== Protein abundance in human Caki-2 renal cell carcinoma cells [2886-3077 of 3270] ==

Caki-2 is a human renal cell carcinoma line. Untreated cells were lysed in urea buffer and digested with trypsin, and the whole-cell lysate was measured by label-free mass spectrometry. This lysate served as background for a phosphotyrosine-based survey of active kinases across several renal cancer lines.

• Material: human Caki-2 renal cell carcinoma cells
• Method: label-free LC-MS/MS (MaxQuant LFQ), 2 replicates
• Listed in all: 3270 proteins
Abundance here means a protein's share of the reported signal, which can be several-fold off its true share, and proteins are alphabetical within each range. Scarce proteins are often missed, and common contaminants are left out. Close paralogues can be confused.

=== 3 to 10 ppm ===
symbol	protein_name
ACSS1	Acetyl-coenzyme A synthetase 2-like, mitochondrial
ADGRG2	Adhesion G-protein coupled receptor G2
AGO2	Protein argonaute-2
ANKHD1	Ankyrin repeat and KH domain-containing protein 1
ANKLE2	Ankyrin repeat and LEM domain-containing protein 2
ANKMY2	Ankyrin repeat and MYND domain-containing protein 2
ANKRD52	Serine/threonine-protein phosphatase 6 regulatory ankyrin repeat subunit C
ARFIP2	Arfaptin-2
ARL2BP	ADP-ribosylation factor-like protein 2-binding protein
ASPSCR1	Tether containing UBX domain for GLUT4
BAZ2A	Bromodomain adjacent to zinc finger domain protein 2A
BCAP29	B-cell receptor-associated protein 29
BCL2L13	Bcl-2-like protein 13
BDH2	Dehydrogenase/reductase SDR family member 6
BIRC6/MIEF2	Dual E2 ubiquitin-conjugating enzyme/E3 ubiquitin-protein ligase BIRC6
BOLA3	BolA-like protein 3
C11orf54	Ester hydrolase C11orf54
CALB2/CALB1	Calretinin
CASP7	Caspase-7
CCDC43	Coiled-coil domain-containing protein 43
CCDC97	Coiled-coil domain-containing protein 97
CDK17/CDK16/CDK18	Cyclin-dependent kinase 17
CETN2/CETN1	Centrin-2
CHMP6	Charged multivesicular body protein 6
CHTF18	Chromosome transmission fidelity protein 18 homolog
CIP2A	Protein CIP2A
CMC1	COX assembly mitochondrial protein homolog
CMTR1	Cap-specific mRNA (nucleoside-2'-O-)-methyltransferase 1
CREBBP	CREB-binding protein
CRNKL1	Crooked neck-like protein 1
DAG1	Dystroglycan 1
DCAKD	Dephospho-CoA kinase domain-containing protein
DDB2	DNA damage-binding protein 2
DDX10	Probable ATP-dependent RNA helicase DDX10
DDX50	ATP-dependent RNA helicase DDX50
DHX38	Pre-mRNA-splicing factor ATP-dependent RNA helicase PRP16
DHX8	ATP-dependent RNA helicase DHX8
DIDO1	Death-inducer obliterator 1
DNAJB4	DnaJ homolog subfamily B member 4
DOHH	Deoxyhypusine hydroxylase
DSCC1	Sister chromatid cohesion protein DCC1
EDC3	Enhancer of mRNA-decapping protein 3
ERLEC1	Endoplasmic reticulum lectin 1
FAM114A2	Protein FAM114A2
FASTKD2	FAST kinase domain-containing protein 2, mitochondrial
FBLN1	Fibulin-1
FHIP2A	FHF complex subunit HOOK interacting protein 2A
FYCO1	FYVE and coiled-coil domain-containing protein 1
GEMIN7	Gem-associated protein 7
GNL1	Guanine nucleotide-binding protein-like 1
GTF2F1	General transcription factor IIF subunit 1
GTF2H2C/GTF2H2	General transcription factor IIH subunit 2-like protein
GTF3C4	General transcription factor 3C polypeptide 4
HAUS7	HAUS augmin-like complex subunit 7
HDAC3	Histone deacetylase 3
IGSF8	Immunoglobulin superfamily member 8
INTS3	Integrator complex subunit 3
ITGB5	Integrin beta-5
KCTD5	BTB/POZ domain-containing protein KCTD5
KIF22	Kinesin-like protein KIF22
KRI1	Protein KRI1 homolog
L3HYPDH	Trans-3-hydroxy-L-proline dehydratase
LEMD2	LEM domain-containing protein 2
LEMD3	Inner nuclear membrane protein Man1
LEO1	RNA polymerase-associated protein LEO1
LIN7A	Protein lin-7 homolog A
LMAN2L	VIP36-like protein
LRRFIP2	Leucine-rich repeat flightless-interacting protein 2
LTV1	Protein LTV1 homolog
MAP7D1	MAP7 domain-containing protein 1
MARCKSL1	MARCKS-related protein
MARK2	Serine/threonine-protein kinase MARK2
MEPCE	7SK snRNA methylphosphate capping enzyme
MFN1	Mitofusin-1
MICAL2	[F-actin]-monooxygenase MICAL2
MINPP1	Multiple inositol polyphosphate phosphatase 1
MITD1	MIT domain-containing protein 1
MOCS3	Adenylyltransferase and sulfurtransferase MOCS3
MPC2	Mitochondrial pyruvate carrier 2
MPP1	55 kDa erythrocyte membrane protein
MRPL28	Large ribosomal subunit protein bL28m
MRPL54	Large ribosomal subunit protein mL54
MRPL55	Large ribosomal subunit protein mL55
MRPS12	Small ribosomal subunit protein uS12m
MRPS18A	Large ribosomal subunit protein mL66
MRPS24	Small ribosomal subunit protein uS3m
MRPS6	Small ribosomal subunit protein bS6m
MSTO1	Protein misato homolog 1
MVK	Mevalonate kinase
MYL6B	Myosin light chain 6B
NDC80	Kinetochore protein NDC80 homolog
NDE1/NDEL1	Nuclear distribution protein nudE homolog 1
NDUFA7	NADH dehydrogenase [ubiquinone] 1 alpha subcomplex subunit 7
NELFB	Negative elongation factor B
NEXN	Nexilin
NFXL1	NF-X1-type zinc finger protein NFXL1
NR3C1	Glucocorticoid receptor
NRP1	Neuropilin-1
NRP2	Neuropilin-2
NUDT15	Nucleotide triphosphate diphosphatase NUDT15
NUDT3	Diphosphoinositol polyphosphate phosphohydrolase 1
OSGEP	tRNA N6-adenosine threonylcarbamoyltransferase
OXSM	3-oxoacyl-[acyl-carrier-protein] synthase, mitochondrial
PAK1	Serine/threonine-protein kinase PAK 1
PANK4	4'-phosphopantetheine phosphatase
PC	Pyruvate carboxylase, mitochondrial
PDE6D	Retinal rod rhodopsin-sensitive cGMP 3',5'-cyclic phosphodiesterase subunit delta
PDK1	[Pyruvate dehydrogenase (acetyl-transferring)] kinase isozyme 1, mitochondrial
PHACTR4	Phosphatase and actin regulator 4
PIGK	GPI-anchor transamidase
PKP3	Plakophilin-3
POLD3	DNA polymerase delta subunit 3
POLR1B	DNA-directed RNA polymerase I subunit RPA2
PPM1A	Protein phosphatase 1A
PPP4R2	Serine/threonine-protein phosphatase 4 regulatory subunit 2
PRPF3	U4/U6 small nuclear ribonucleoprotein Prp3
QTRT1	Queuine tRNA-ribosyltransferase catalytic subunit 1
RANBP9	Ran-binding protein 9
RAPH1	Ras-associated and pleckstrin homology domains-containing protein 1
RBM12B	RNA-binding protein 12B
RBM27	RNA-binding protein 27
RBM42	RNA-binding protein 42
RCC1L	RCC1-like G exchanging factor-like protein
RELB	Transcription factor RelB
RNASEH2A	Ribonuclease H2 subunit A
RNASEH2B	Ribonuclease H2 subunit B
RNF149	E3 ubiquitin-protein ligase RNF149
RPAP1	RNA polymerase II-associated protein 1
RPP38	Ribonuclease P protein subunit p38
RPRD1A	Regulation of nuclear pre-mRNA domain-containing protein 1A
RPTOR	Regulatory-associated protein of mTOR
RRAGC/RRAGD	Ras-related GTP-binding protein C
SCHIP1/IQCJ-SCHIP1	Schwannomin-interacting protein 1
SEC24B	Protein transport protein Sec24B
SENP3	Sentrin-specific protease 3
SHOC2	Leucine-rich repeat protein SHOC-2
SKIC3	Superkiller complex protein 3
SLC30A7	Zinc transporter 7
SLC35A4	SLC35A4 upstream open reading frame protein
SMYD2	N-lysine methyltransferase SMYD2
SNTB2	Beta-2-syntrophin
SNX27	Sorting nexin-27
SPAG5	Sperm-associated antigen 5
SPECC1	Cytospin-B
SRFBP1	Serum response factor-binding protein 1
SRPK2/SRPK3	SRSF protein kinase 2
STAT6	Signal transducer and activator of transcription 6
SUZ12	Polycomb protein SUZ12
SYK	Tyrosine-protein kinase SYK
TAOK1	Serine/threonine-protein kinase TAO1
TBK1	Serine/threonine-protein kinase TBK1
TBXAS1	Thromboxane-A synthase
TELO2	Telomere length regulation protein TEL2 homolog
TFIP11	Tuftelin-interacting protein 11
TMED1	Transmembrane emp24 domain-containing protein 1
TMTC3	Protein O-mannosyl-transferase TMTC3
TPBG	Trophoblast glycoprotein
TPPP3	Tubulin polymerization-promoting protein family member 3
TPRKB	EKC/KEOPS complex subunit TPRKB
TRIM2/TRIM3	Tripartite motif-containing protein 2
TRIM33	E3 ubiquitin-protein ligase TRIM33
TSEN15	tRNA-splicing endonuclease subunit Sen15
TSEN34	tRNA-splicing endonuclease subunit Sen34
TUBGCP2	Gamma-tubulin complex component 2
UBFD1	Ubiquitin domain-containing protein UBFD1
UBXN6	UBX domain-containing protein 6
UPK1B	Uroplakin-1b
USP36	Ubiquitin carboxyl-terminal hydrolase 36
USP8	Ubiquitin carboxyl-terminal hydrolase 8
UTP3	Something about silencing protein 10
VAC14	Protein VAC14 homolog
VPS25	Vacuolar protein-sorting-associated protein 25
VPS26C	Vacuolar protein sorting-associated protein 26C
VRK2	Serine/threonine-protein kinase VRK2
WASH3P/WASH2P/WASHC1/…	Putative WAS protein family homolog 3
WASHC4	WASH complex subunit 4
WDR33	pre-mRNA 3' end processing protein WDR33
WDR74	WD repeat-containing protein 74
WFS1	Wolframin
WIPF2	WAS/WASL-interacting protein family member 2
WIPI2	WD repeat domain phosphoinositide-interacting protein 2
ZC3H4	Zinc finger CCCH domain-containing protein 4
ZMIZ2/ZMIZ1	Zinc finger MIZ domain-containing protein 2
ZNF185	Zinc finger protein 185
ZNF428	Zinc finger protein 428
ZNF638	Zinc finger protein 638

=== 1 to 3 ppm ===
gene	description
DCP1A	mRNA-decapping enzyme 1A
ELMO2	Engulfment and cell motility protein 2
GADD45GIP1	Large ribosomal subunit protein mL64
GALNT2	Polypeptide N-acetylgalactosaminyltransferase 2
PITHD1	PITH domain-containing protein 1
RABEP2	Rab GTPase-binding effector protein 2